**Beta-glucosidase 30 (BGLU30), Arabidopsis thaliana**

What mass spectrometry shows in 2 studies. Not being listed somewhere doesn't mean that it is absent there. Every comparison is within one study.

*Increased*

Arabidopsis thaliana Col-0 plants; carbon starvation vs control with carbon: quantified only in carbon starvation (n=4)
Arabidopsis thaliana plants; carbon starvation vs control with carbon, in atg5 knockout: 20× (n=4)
Arabidopsis thaliana plants; carbon starvation vs control with carbon, in atg7 knockout: quantified only in atg7 carbon starvation (n=4)
Arabidopsis thaliana plants; carbon starvation vs control with carbon, in atg8 nine-gene mutant: 2.6× (n=4)

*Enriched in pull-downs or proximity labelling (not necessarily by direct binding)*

click-enriched newly synthesized proteins from Arabidopsis thaliana seedlings; AHA-labelled click enrichment vs no-AHA control: quantified only in AHA unstressed (n=4)